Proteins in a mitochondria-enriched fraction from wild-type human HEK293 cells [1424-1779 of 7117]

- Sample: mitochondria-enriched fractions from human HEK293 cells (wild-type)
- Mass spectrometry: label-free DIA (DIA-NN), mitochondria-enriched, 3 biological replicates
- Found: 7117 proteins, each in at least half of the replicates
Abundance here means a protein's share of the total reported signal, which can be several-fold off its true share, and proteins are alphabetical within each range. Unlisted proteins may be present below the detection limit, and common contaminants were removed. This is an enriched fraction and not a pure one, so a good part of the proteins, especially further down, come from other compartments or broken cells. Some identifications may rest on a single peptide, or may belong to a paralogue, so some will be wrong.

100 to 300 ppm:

| Symbol | Protein name | Annotated in |
| --- | --- | --- |
| NUP188 | Nucleoporin NUP188 | nucleus and nuclear pore complex |

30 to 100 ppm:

| Gene | Description | Annotated in |
| --- | --- | --- |
| AASS | Alpha-aminoadipic semialdehyde synthase, mitochondrial | mitochondrion |
| ABCF1 | ATP-binding cassette sub-family F member 1 | cytoplasm and nucleus |
| ABHD11 | sn-1-specific diacylglycerol lipase ABHD11 | mitochondrion |
| ACOX1 | Peroxisomal acyl-coenzyme A oxidase 1 | peroxisome |
| ACTA2 | Actin, aortic smooth muscle | cytoplasm and cytoskeleton |
| ACTR3 | Actin-related protein 3 | cytoplasm and cytoskeleton |
| ADAR | Double-stranded RNA-specific adenosine deaminase | cytoplasm and nucleus |
| AGPAT5 | 1-acyl-sn-glycerol-3-phosphate acyltransferase epsilon | endoplasmic reticulum and nucleus |
| AIFM2 | Ferroptosis suppressor protein 1 | lipid droplet and cell membrane |
| AIG1 | Androgen-induced gene 1 protein | cell membrane |
| AK4 | Adenylate kinase 4, mitochondrial | mitochondrion |
| ANKLE2 | Ankyrin repeat and LEM domain-containing protein 2 | endoplasmic reticulum |
| ANXA3 | Annexin A3 |  |
| ANXA4 | Annexin A4 | zymogen granule membrane |
| AP1B1 | AP-1 complex subunit beta-1 | Golgi and cytoplasmic vesicle |
| AP2A1 | AP-2 complex subunit alpha-1 | cell membrane and membrane |
| AP2A2 | AP-2 complex subunit alpha-2 | cell membrane and membrane |
| AP3B1 | AP-3 complex subunit beta-1 | cytoplasmic vesicle and clathrin-coated vesicle membrane |
| API5 | Apoptosis inhibitor 5 | nucleus and cytoplasm |
| APOL2 | Apolipoprotein L2 | cytoplasm |
| APRT | Adenine phosphoribosyltransferase | cytoplasm |
| ARL1 | ADP-ribosylation factor-like protein 1 | Golgi and membrane |
| ARL10 | ADP-ribosylation factor-like protein 10 |  |
| ARL2 | ADP-ribosylation factor-like protein 2 | mitochondrion and cytoplasm |
| ARL6IP6 | ADP-ribosylation factor-like protein 6-interacting protein 6 | nucleus |
| ATAD3B | ATPase family AAA domain-containing protein 3B | mitochondrion |
| ATG9A | Autophagy-related protein 9A | preautophagosomal structure membrane and cytoplasmic vesicle |
| ATP13A3 | Polyamine-transporting ATPase 13A3 | recycling endosome membrane and early endosome membrane |
| ATP2B4 | Plasma membrane calcium-transporting ATPase 4 | cell membrane and cell projection |
| ATP5IF1 | ATPase inhibitor, mitochondrial | mitochondrion |
| ATPAF2 | ATP synthase mitochondrial F1 complex assembly factor 2 | mitochondrion |
| B4GAT1 | Beta-1,4-glucuronyltransferase 1 | Golgi |
| BAD | Bcl2-associated agonist of cell death | mitochondrion and cytoplasm |
| BBC3 | Bcl-2-binding component 3, isoforms 1/2 | mitochondrion |
| BZW2 | eIF5-mimic protein 1 | cytoplasm |
| CAMK2D | Calcium/calmodulin-dependent protein kinase type II subunit delta | cell membrane and sarcolemma |
| CAPNS1 | Calpain small subunit 1 | cytoplasm and cell membrane |
| CAVIN1 | Caveolae-associated protein 1 | membrane and caveola |
| CAVIN3 | Caveolae-associated protein 3 | cytoplasm and membrane |
| CBR4 | 3-oxoacyl-[acyl-carrier-protein] reductase | mitochondrion |
| CCT6A | T-complex protein 1 subunit zeta | cytoplasm |
| CD276 | CD276 antigen | membrane |
| CDH2 | Cadherin-2 | cell membrane and sarcolemma |
| CDIPT | CDP-diacylglycerol--inositol 3-phosphatidyltransferase | endoplasmic reticulum and cell membrane |
| CEMIP2 | Cell surface hyaluronidase CEMIP2 | cell membrane |
| CENPV | Centromere protein V | chromosome and centromere |
| CERS6 | Ceramide synthase 6 | endoplasmic reticulum |
| CFL2 | Cofilin-2 | nucleus and cytoplasm |
| CGN | Cingulin | cell junction and tight junction |
| CGNL1 | Cingulin-like protein 1 | cell junction and tight junction |
| CHDH | Choline dehydrogenase, mitochondrial | mitochondrion |
| CHPT1 | Cholinephosphotransferase 1 | Golgi |
| CHST14 | Carbohydrate sulfotransferase 14 | Golgi |
| CKAP5 | Cytoskeleton-associated protein 5 | cytoplasm and cytoskeleton |
| CLU | Clusterin | secreted and cytoplasm |
| CLYBL | Citramalyl-CoA lyase, mitochondrial | mitochondrion |
| CNN3 | Calponin-3 |  |
| CNPY3 | Protein canopy homolog 3 | endoplasmic reticulum |
| COIL | Coilin | nucleus and cajal body |
| COLEC12 | Collectin-12 | membrane |
| COMT | Catechol O-methyltransferase | cytoplasm and cell membrane |
| COPG2 | Coatomer subunit gamma-2 | cytoplasm and cytosol |
| COQ5 | 2-methoxy-6-polyprenyl-1,4-benzoquinol methylase, mitochondrial | mitochondrion |
| COQ8B | Atypical kinase COQ8B, mitochondrial | mitochondrion and cytoplasm |
| COQ9 | Ubiquinone biosynthesis protein COQ9, mitochondrial | mitochondrion |
| CORO1B | Coronin-1B | cytoplasm and cytoskeleton |
| CORO1C | Coronin-1C | cell membrane and cell projection |
| COX16 | Cytochrome c oxidase assembly protein COX16 homolog, mitochondrial | mitochondrion |
| CRNKL1 | Crooked neck-like protein 1 | nucleus |
| CSNK1A1 | Casein kinase I isoform alpha | cytoplasm and cytoskeleton |
| CTBP2 | C-terminal-binding protein 2 | nucleus and synapse |
| CYB5D2 | Neuferricin | secreted |
| DDB2 | DNA damage-binding protein 2 | nucleus and chromosome |
| DDX10 | Probable ATP-dependent RNA helicase DDX10 | cytoplasm and nucleus |
| DDX18 | ATP-dependent RNA helicase DDX18 | nucleus and nucleolus |
| DDX47 | Probable ATP-dependent RNA helicase DDX47 | nucleus and nucleolus |
| DECR2 | Peroxisomal 2,4-dienoyl-CoA reductase [(3E)-enoyl-CoA-producing] | peroxisome |
| DERL2 | Derlin-2 | endoplasmic reticulum |
| DHRS1 | Dehydrogenase/reductase SDR family member 1 | endoplasmic reticulum |
| DIPK1B | Divergent protein kinase domain 1B | endoplasmic reticulum |
| DNAJA2 | DnaJ homolog subfamily A member 2 | membrane |
| DNAJC10 | DnaJ homolog subfamily C member 10 | endoplasmic reticulum |
| DNAJC30 | DnaJ homolog subfamily C member 30, mitochondrial | mitochondrion |
| DNAJC7 | DnaJ homolog subfamily C member 7 | cytoplasm and nucleus |
| DNM1L | Dynamin-1-like protein | cytoplasm and cytosol |
| DPY19L4 | Probable C-mannosyltransferase DPY19L4 | membrane |
| DRG1 | Developmentally-regulated GTP-binding protein 1 | nucleus and cytoplasm |
| DSTN | Destrin |  |
| DVL2 | Segment polarity protein dishevelled homolog DVL-2 | cell membrane and cytoplasm |
| ECHDC1 | Ethylmalonyl-CoA decarboxylase | cytoplasm and cytosol |
| EIF1 | Eukaryotic translation initiation factor 1 | cytoplasm |
| EIF2S2 | Eukaryotic translation initiation factor 2 subunit 2 | cytoplasm and cytosol |
| EIF3B | Eukaryotic translation initiation factor 3 subunit B | cytoplasm and stress granule |
| EIF3K | Eukaryotic translation initiation factor 3 subunit K | nucleus and cytoplasm |
| EIF4E | Eukaryotic translation initiation factor 4E | cytoplasm and p-body |
| EIF5 | Eukaryotic translation initiation factor 5 | cytoplasm |
| EMG1 | Ribosomal RNA small subunit methyltransferase NEP1 | nucleus and nucleolus |
| ENPP1 | Ectonucleotide pyrophosphatase/phosphodiesterase family member 1 | cell membrane and basolateral cell membrane |
| EPHA2 | Ephrin type-A receptor 2 | cell membrane and cell projection |
| ERAP2 | Endoplasmic reticulum aminopeptidase 2 | endoplasmic reticulum |
| ETHE1 | Persulfide dioxygenase ETHE1, mitochondrial | cytoplasm and nucleus |
| EXT2 | Exostosin-2 | Golgi and endoplasmic reticulum |
| FAM8A1 | Protein FAM8A1 | membrane |
| FARSB | Phenylalanine--tRNA ligase beta subunit | cytoplasm |
| FBXL20 | F-box/LRR-repeat protein 20 | cytoplasm |
| FH | Fumarate hydratase, mitochondrial | mitochondrion and cytoplasm |
| FKBP14 | Peptidyl-prolyl cis-trans isomerase FKBP14 | endoplasmic reticulum |
| FKBP1A | Peptidyl-prolyl cis-trans isomerase FKBP1A | cytoplasm and cytosol |
| FNDC3B | Fibronectin type III domain-containing protein 3B | membrane |
| FTSJ3 | pre-rRNA 2'-O-ribose RNA methyltransferase FTSJ3 | nucleus and nucleolus |
| FXR1 | RNA-binding protein FXR1 | cytoplasm and cytoplasmic ribonucleoprotein granule |
| GADD45GIP1 | Large ribosomal subunit protein mL64 | mitochondrion and nucleus |
| GANAB | Neutral alpha-glucosidase AB | endoplasmic reticulum and Golgi |
| GARS1 | Glycine--tRNA ligase | cytoplasm and cell projection |
| GART | Trifunctional purine biosynthetic protein adenosine-3 |  |
| GATB | Glutamyl-tRNA(Gln) amidotransferase subunit B, mitochondrial | mitochondrion |
| GCDH | Glutaryl-CoA dehydrogenase, mitochondrial | mitochondrion |
| GCN1 | Stalled ribosome sensor GCN1 | cytoplasm |
| GDI2 | Rab GDP dissociation inhibitor beta | cytoplasm and membrane |
| GLCE | D-glucuronyl C5-epimerase | Golgi |
| GLDC | Glycine dehydrogenase (decarboxylating), mitochondrial | mitochondrion |
| GLO1 | Lactoylglutathione lyase |  |
| GOT1 | Aspartate aminotransferase, cytoplasmic | cytoplasm |
| GPAT4 | Glycerol-3-phosphate acyltransferase 4 | endoplasmic reticulum |
| GSTO1 | Glutathione S-transferase omega-1 | cytoplasm and cytosol |
| GTF3C4 | General transcription factor 3C polypeptide 4 | nucleus |
| GTPBP4 | GTP-binding protein 4 | nucleus and nucleolus |
| GTPBP8 | GTP-binding protein 8 |  |
| GUF1 | Translation factor GUF1, mitochondrial | mitochondrion |
| H6PD | GDH/6PGL endoplasmic bifunctional protein | endoplasmic reticulum |
| HCFC1 | Host cell factor 1 | cytoplasm and nucleus |
| HDHD3 | Haloacid dehalogenase-like hydrolase domain-containing protein 3 |  |
| HEATR1 | HEAT repeat-containing protein 1 | nucleus and nucleolus |
| HEXA | Beta-hexosaminidase subunit alpha | lysosome |
| HINT3 | Adenosine 5'-monophosphoramidase HINT3 | cytoplasm and nucleus |
| HLA-B | HLA class I histocompatibility antigen, B alpha chain | cell membrane and endoplasmic reticulum |
| HSD17B8 | (3R)-3-hydroxyacyl-CoA dehydrogenase | mitochondrion |
| HSPA4L | Heat shock 70 kDa protein 4L | cytoplasm and nucleus |
| HSPB8 | Heat shock protein beta-8 | cytoplasm and nucleus |
| IGF2BP3 | Insulin-like growth factor 2 mRNA-binding protein 3 | nucleus and cytoplasm |
| IGSF3 | Immunoglobulin superfamily member 3 | membrane |
| ILVBL | 2-hydroxyacyl-CoA lyase 2 | endoplasmic reticulum |
| IPO5 | Importin-5 | cytoplasm and nucleus |
| IPO7 | Importin-7 | cytoplasm and nucleus |
| IQCB1 | IQ calmodulin-binding motif-containing protein 1 | cytoplasm and cytoskeleton |
| IST1 | IST1 homolog | cytoplasmic vesicle and cytoplasm |
| ITPR2 | Inositol 1,4,5-trisphosphate-gated calcium channel ITPR2 | endoplasmic reticulum and cytoplasmic vesicle |
| ITPRID2 | Protein ITPRID2 | cytoplasm |
| IWS1 | Protein IWS1 homolog | nucleus |
| JPT2 | Jupiter microtubule associated homolog 2 | cytoplasm and nucleus |
| KIRREL1 | Kin of IRRE-like protein 1 | cell membrane |
| KPNA2 | Importin subunit alpha-1 | cytoplasm and nucleus |
| KPNA6 | Importin subunit alpha-7 |  |
| KRTCAP2 | Dolichyl-diphosphooligosaccharide--protein glycosyltransferase subunit KCP2 | endoplasmic reticulum |
| L2HGDH | L-2-hydroxyglutarate dehydrogenase, mitochondrial | mitochondrion |
| LACTB | Serine beta-lactamase-like protein LACTB, mitochondrial | mitochondrion |
| LACTB2 | Endoribonuclease LACTB2 | mitochondrion |
| LAMA5 | Laminin subunit alpha-5 | secreted and extracellular space |
| LAMC1 | Laminin subunit gamma-1 | secreted and extracellular space |
| LARP1 | La-related protein 1 | cytoplasm and cytoplasmic granule |
| LIG3 | DNA ligase 3 | mitochondrion and nucleus |
| LMBRD2 | G-protein coupled receptor-associated protein LMBRD2 | cell membrane |
| LONP2 | Lon protease homolog 2, peroxisomal | peroxisome |
| LRPAP1 | Alpha-2-macroglobulin receptor-associated protein | rough endoplasmic reticulum lumen and endoplasmic reticulum |
| LRRC8C | Volume-regulated anion channel subunit LRRC8C | cell membrane and endoplasmic reticulum |
| LSM3 | U6 snRNA-associated Sm-like protein LSm3 | nucleus |
| LYPLA1 | Acyl-protein thioesterase 1 | cytoplasm and cell membrane |
| MACO1 | Macoilin | nucleus and cell projection |
| MAN1A2 | Mannosyl-oligosaccharide 1,2-alpha-mannosidase IB | Golgi |
| MAN2A1 | Alpha-mannosidase 2 | Golgi |
| MAT2A | S-adenosylmethionine synthase isoform type-2 |  |
| MCAT | Malonyl-CoA-acyl carrier protein transacylase, mitochondrial | mitochondrion |
| MCM4 | DNA replication licensing factor MCM4 | nucleus and chromosome |
| MDC1 | Mediator of DNA damage checkpoint protein 1 | nucleus and chromosome |
| MGME1 | Mitochondrial genome maintenance exonuclease 1 | mitochondrion |
| MGST3 | Glutathione S-transferase 3, mitochondrial | mitochondrion |
| MICU2 | Calcium uptake protein 2, mitochondrial | mitochondrion |
| MIPEP | Mitochondrial intermediate peptidase | mitochondrion |
| MOB4 | MOB-like protein phocein | cytoplasm and perinuclear region |
| MPP2 | MAGUK p55 subfamily member 2 | cytoplasm and cytoskeleton |
| MPST | 3-mercaptopyruvate sulfurtransferase | cytoplasm and mitochondrion |
| MRPL14 | Large ribosomal subunit protein uL14m | mitochondrion |
| MRPL32 | Large ribosomal subunit protein bL32m | mitochondrion |
| MRPL55 | Large ribosomal subunit protein mL55 | mitochondrion |
| MRPS30 | Large ribosomal subunit protein mL65 | mitochondrion |
| MRPS31 | Small ribosomal subunit protein mS31 | mitochondrion |
| MRPS5 | Small ribosomal subunit protein uS5m | mitochondrion |
| MT-CO3 | Cytochrome c oxidase subunit 3 | mitochondrion |
| MTHFD1 | C-1-tetrahydrofolate synthase, cytoplasmic | cytoplasm |
| MTIF2 | Translation initiation factor IF-2, mitochondrial | mitochondrion |
| MTNAP1 | Mitochondrial nucleoid-associated protein 1 | mitochondrion |
| MXRA7 | Matrix-remodeling-associated protein 7 | membrane |
| MYDGF | Myeloid-derived growth factor | secreted and endoplasmic reticulum |
| NAA15 | N-alpha-acetyltransferase 15, NatA auxiliary subunit | cytoplasm and nucleus |
| NAPG | Gamma-soluble NSF attachment protein | membrane and Golgi |
| NARS2 | Asparaginyl-tRNA synthetase | mitochondrion |
| NBAS | NBAS subunit of NRZ tethering complex | cytoplasm and endoplasmic reticulum |
| NCBP1 | Nuclear cap-binding protein subunit 1 | nucleus and cytoplasm |
| NCOA5 | Nuclear receptor coactivator 5 | nucleus |
| NDUFA11 | NADH dehydrogenase [ubiquinone] 1 alpha subcomplex subunit 11 | mitochondrion |
| NDUFAF5 | Arginine-hydroxylase NDUFAF5, mitochondrial | mitochondrion |
| NDUFB7 | NADH dehydrogenase [ubiquinone] 1 beta subcomplex subunit 7 | mitochondrion |
| NDUFC2 | NADH dehydrogenase [ubiquinone] 1 subunit C2 | mitochondrion |
| NHERF1 | Na(+)/H(+) exchange regulatory cofactor NHE-RF1 | cytoplasm and apical cell membrane |
| NHLRC1 | E3 ubiquitin-protein ligase NHLRC1 | endoplasmic reticulum and nucleus |
| NHP2 | H/ACA ribonucleoprotein complex subunit 2 | nucleus and nucleolus |
| NME4 | Nucleoside diphosphate kinase, mitochondrial | mitochondrion |
| NOA1 | Nitric oxide-associated protein 1 | mitochondrion |
| NOP58 | Nucleolar protein 58 | nucleus and nucleolus |
| NPC1 | NPC intracellular cholesterol transporter 1 | late endosome membrane and lysosome |
| NPEPPS | Puromycin-sensitive aminopeptidase | cytoplasm and cytosol |
| NT5C3A | Cytosolic 5'-nucleotidase 3A | cytoplasm and endoplasmic reticulum |
| NUDC | Nuclear migration protein nudC | cytoplasm and cytoskeleton |
| NUMA1 | Nuclear mitotic apparatus protein 1 | nucleus and nucleoplasm |
| NUP133 | Nuclear pore complex protein Nup133 | nucleus and nuclear pore complex |
| NUP153 | Nuclear pore complex protein Nup153 | nucleus and nuclear pore complex |
| NUP214 | Nuclear pore complex protein Nup214 | nucleus and nuclear pore complex |
| NUP54 | Nucleoporin p54 | nucleus and nuclear pore complex |
| NUP85 | Nuclear pore complex protein Nup85 | nucleus and nuclear pore complex |
| OGFOD3 | 2-oxoglutarate and iron-dependent oxygenase domain-containing protein 3 | membrane |
| PALS1 | Protein PALS1 | Golgi and cell membrane |
| PANX1 | Pannexin-1 | cell membrane and endoplasmic reticulum |
| PCBP1 | Poly(rC)-binding protein 1 | nucleus and cytoplasm |
| PCK2 | Phosphoenolpyruvate carboxykinase [GTP], mitochondrial | mitochondrion |
| PCM1 | Pericentriolar material 1 protein | cytoplasm and cytoskeleton |
| PCNT | Pericentrin | cytoplasm and cytoskeleton |
| PDCD11 | Protein RRP5 homolog | nucleus and nucleolus |
| PDCD4 | Programmed cell death protein 4 | nucleus and cytoplasm |
| PDF | Peptide deformylase, mitochondrial | mitochondrion |
| PDHX | Pyruvate dehydrogenase protein X component, mitochondrial | mitochondrion |
| PDK1 | [Pyruvate dehydrogenase (acetyl-transferring)] kinase isozyme 1, mitochondrial | mitochondrion |
| PDPR | Pyruvate dehydrogenase phosphatase regulatory subunit, mitochondrial | mitochondrion |
| PEX1 | Peroxisomal ATPase PEX1 | cytoplasm and cytosol |
| PHIP | PH-interacting protein | nucleus |
| PIGS | GPI-anchor transamidase component PIGS | endoplasmic reticulum |
| PIN4 | Peptidyl-prolyl cis-trans isomerase NIMA-interacting 4 | nucleus and nucleolus |
| PKD2 | Polycystin-2 | cell projection and cilium membrane |
| PLGRKT | Plasminogen receptor (KT) | cell membrane |
| PLXNA1 | Plexin-A1 | cell membrane |
| PNPLA8 | Calcium-independent phospholipase A2-gamma | endoplasmic reticulum and mitochondrion |
| POFUT1 | GDP-fucose protein O-fucosyltransferase 1 | endoplasmic reticulum |
| POGLUT1 | Protein O-glucosyltransferase 1 | endoplasmic reticulum |
| PPIF | Peptidyl-prolyl cis-trans isomerase F, mitochondrial | mitochondrion |
| PRKRA | Interferon-inducible double-stranded RNA-dependent protein kinase activator A | cytoplasm and perinuclear region |
| PRPF40A | Pre-mRNA-processing factor 40 homolog A | nucleus |
| PRRC2A | Protein PRRC2A | cytoplasm and nucleus |
| PSMA1 | Proteasome subunit alpha type-1 | cytoplasm and nucleus |
| PSMA7 | Proteasome subunit alpha type-7 | cytoplasm and nucleus |
| PSMB6 | Proteasome subunit beta type-6 | cytoplasm and nucleus |
| PSMC3 | 26S proteasome regulatory subunit 6A | cytoplasm and nucleus |
| PSMD13 | 26S proteasome non-ATPase regulatory subunit 13 |  |
| PTCD1 | Pentatricopeptide repeat-containing protein 1, mitochondrial | mitochondrion |
| PTGR3 | Prostaglandin reductase 3 | peroxisome |
| PTPRA | Receptor-type tyrosine-protein phosphatase alpha | cell membrane and cell junction |
| PUS1 | Pseudouridylate synthase 1 homolog | mitochondrion and nucleus |
| PYCR2 | Pyrroline-5-carboxylate reductase 2 | cytoplasm and mitochondrion |
| RAB3D | Ras-related protein Rab-3D | cell membrane |
| RAB6B | Ras-related protein Rab-6B | Golgi and endoplasmic reticulum |
| RAD50 | DNA repair protein RAD50 | nucleus and chromosome |
| RAE1 | mRNA export factor RAE1 | cytoplasm and nucleus |
| RAI14 | Ankycorbin | cytoplasm and cytoskeleton |
| RBM39 | RNA-binding protein 39 | nucleus |
| RBMX | RNA-binding motif protein, X chromosome | nucleus |
| RDH13 | Retinol dehydrogenase 13 | mitochondrion |
| RDX | Radixin | cell membrane and cytoplasm |
| RECQL | ATP-dependent DNA helicase Q1 | nucleus |
| REEP4 | Receptor expression-enhancing protein 4 | endoplasmic reticulum |
| RNF2 | E3 ubiquitin-protein ligase RING2 | nucleus and cytoplasm |
| RNH1 | Ribonuclease inhibitor | cytoplasm and nucleus |
| RPA1 | Replication protein A 70 kDa DNA-binding subunit | nucleus and pml body |
| RPL18A | Large ribosomal subunit protein eL20 | cytoplasm |
| RPRD1B | Regulation of nuclear pre-mRNA domain-containing protein 1B | nucleus |
| RPS11 | Small ribosomal subunit protein uS17 | cytoplasm and nucleus |
| RPS6KA3 | Ribosomal protein S6 kinase alpha-3 | nucleus and cytoplasm |
| RRAGB | Ras-related GTP-binding protein B | cytoplasm and lysosome |
| RRM1 | Ribonucleoside-diphosphate reductase large subunit | cytoplasm |
| RRP12 | RRP12-like protein | nucleus and nucleolus |
| RTCB | RNA-splicing ligase RtcB homolog | nucleus and cytoplasm |
| S100A13 | Protein S100-A13 | cytoplasm and secreted |
| SAR1A | Small COPII coat GTPase SAR1A | endoplasmic reticulum and Golgi |
| SBDS | Ribosome maturation protein SBDS | cytoplasm and nucleus |
| SCO1 | Protein SCO1 homolog, mitochondrial | mitochondrion |
| SDF2L1 | Stromal cell-derived factor 2-like protein 1 | endoplasmic reticulum |
| SDK1 | Protein sidekick-1 | cell membrane and synapse |
| SEC23B | Protein transport protein Sec23B | cytoplasmic vesicle and copii-coated vesicle membrane |
| SEC31A | Protein transport protein Sec31A | cytoplasm and cytoplasmic vesicle |
| SEH1L | Nucleoporin SEH1 | chromosome and centromere |
| SEPTIN11 | Septin-11 | cytoplasm and cytoskeleton |
| SERBP1 | SERPINE1 mRNA-binding protein 1 | cytoplasm and nucleus |
| SGPL1 | Sphingosine-1-phosphate lyase 1 | endoplasmic reticulum |
| SKP1 | S-phase kinase-associated protein 1 |  |
| SLC25A21 | Mitochondrial 2-oxodicarboxylate carrier | mitochondrion |
| SLC25A46 | Mitochondrial outer membrane protein SLC25A46 | mitochondrion |
| SLC38A10 | Solute carrier family 38 member 10 | membrane |
| SLC39A14 | Metal cation symporter ZIP14 | cell membrane and apical cell membrane |
| SLC44A1 | Choline transporter-like protein 1 | cell membrane and mitochondrion |
| SLC49A4 | Solute carrier family 49 member 4 | lysosome |
| SLC7A1 | High affinity cationic amino acid transporter 1 | cell membrane |
| SNX3 | Sorting nexin-3 | early endosome and cytoplasmic vesicle |
| SRI | Sorcin | cytoplasm and sarcoplasmic reticulum membrane |
| SRP54 | Signal recognition particle subunit SRP54 | nucleus and cytoplasm |
| SRP72 | Signal recognition particle subunit SRP72 | cytoplasm and endoplasmic reticulum |
| SSR3 | Translocon-associated protein subunit gamma | endoplasmic reticulum |
| ST13 | Hsc70-interacting protein | cytoplasm |
| STAU1 | Double-stranded RNA-binding protein Staufen homolog 1 | cytoplasm and rough endoplasmic reticulum |
| STING1 | Stimulator of interferon genes protein | endoplasmic reticulum and cytoplasm |
| STRN | Striatin | cytoplasm and membrane |
| STX12 | Syntaxin-12 | endosome membrane and Golgi |
| STX3 | Syntaxin-3 | apical cell membrane and nucleus |
| STX7 | Syntaxin-7 | early endosome membrane |
| SUMO3 | Small ubiquitin-related modifier 3 | cytoplasm and nucleus |
| SVIP | Small VCP/p97-interacting protein | membrane and smooth endoplasmic reticulum membrane |
| TACO1 | Translational activator of cytochrome c oxidase 1 | mitochondrion |
| TAP2 | Antigen peptide transporter 2 | endoplasmic reticulum |
| TBCA | Tubulin-specific chaperone A | cytoplasm and cytoskeleton |
| TCEA1 | Transcription elongation factor A protein 1 | nucleus |
| THNSL1 | Threonine synthase-like 1 |  |
| THOC2 | THO complex subunit 2 | nucleus and cytoplasm |
| TIMM17B | Mitochondrial import inner membrane translocase subunit Tim17-B | mitochondrion |
| TIMM21 | Mitochondrial import inner membrane translocase subunit Tim21 | mitochondrion |
| TKT | Transketolase |  |
| TMEM131 | Transmembrane protein 131 | membrane |
| TMEM184C | Transmembrane protein 184C | membrane |
| TMEM192 | Transmembrane protein 192 | lysosome and late endosome |
| TMEM214 | Transmembrane protein 214 | endoplasmic reticulum |
| TMEM259 | Membralin | endoplasmic reticulum |
| TMOD3 | Tropomodulin-3 | cytoplasm and cytoskeleton |
| TMX4 | Thioredoxin-related transmembrane protein 4 | nucleus and endoplasmic reticulum |
| TNPO1 | Transportin-1 | cytoplasm and nucleus |
| TNPO2 | Transportin-2 | cytoplasm and nucleus |
| TPM3 | Tropomyosin alpha-3 chain | cytoplasm and cytoskeleton |
| TRA2A | Transformer-2 protein homolog alpha | nucleus |
| TRIP13 | Pachytene checkpoint protein 2 homolog |  |
| TSG101 | Tumor susceptibility gene 101 protein | cytoplasm and early endosome membrane |
| TYMS | Thymidylate synthase | nucleus and cytoplasm |
| UFC1 | Ubiquitin-fold modifier-conjugating enzyme 1 |  |
| UFSP2 | Ufm1-specific protease 2 | endoplasmic reticulum and cytoplasm |
| UMPS | Uridine 5'-monophosphate synthase |  |
| USE1 | Vesicle transport protein USE1 | endoplasmic reticulum |
| USP39 | Ubiquitin carboxyl-terminal hydrolase 39 | nucleus |
| UTRN | Utrophin | postsynaptic cell membrane and cytoplasm |
| VAMP7 | Vesicle-associated membrane protein 7 | cytoplasmic vesicle and secretory vesicle membrane |
| VAMP8 | Vesicle-associated membrane protein 8 | lysosome and early endosome membrane |
| VARS2 | Valine--tRNA ligase, mitochondrial | mitochondrion |
| VEZT | Vezatin | cell membrane and cell projection |
| VKORC1L1 | Vitamin K epoxide reductase complex subunit 1-like protein 1 | endoplasmic reticulum |
| WDR43 | WD repeat-containing protein 43 | nucleus and nucleolus |
| XRCC1 | DNA repair protein XRCC1 | nucleus and chromosome |
| YIF1B | Protein YIF1B | endoplasmic reticulum and Golgi |
| YWHAG | 14-3-3 protein gamma | cytoplasm and cytosol |
| ZC3H11A | Zinc finger CCCH domain-containing protein 11A | nucleus |
| ZC3HAV1 | Zinc finger CCCH-type antiviral protein 1 | cytoplasm and nucleus |
| ZDHHC4 | Palmitoyltransferase ZDHHC4 | endoplasmic reticulum and Golgi |
| ZMPSTE24 | CAAX prenyl protease 1 homolog | endoplasmic reticulum and nucleus |
| ZNF512 | Zinc finger protein 512 | nucleus |